Title: Homoserine dehydrogenase (MSMEG_4957), Mycolicibacterium smegmatis

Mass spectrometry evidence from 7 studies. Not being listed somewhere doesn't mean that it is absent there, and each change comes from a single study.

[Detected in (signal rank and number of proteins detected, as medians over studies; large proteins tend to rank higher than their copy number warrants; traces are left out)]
cultured cells | rank 250 of 3200 (6 studies, 180 to 550)

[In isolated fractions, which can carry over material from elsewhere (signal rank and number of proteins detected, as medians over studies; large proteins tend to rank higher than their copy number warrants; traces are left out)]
cultured cells, soluble fraction | rank 400 of 1600 (1 study)
cultured cells, ribosomes | rank 670 of 3100 (1 study)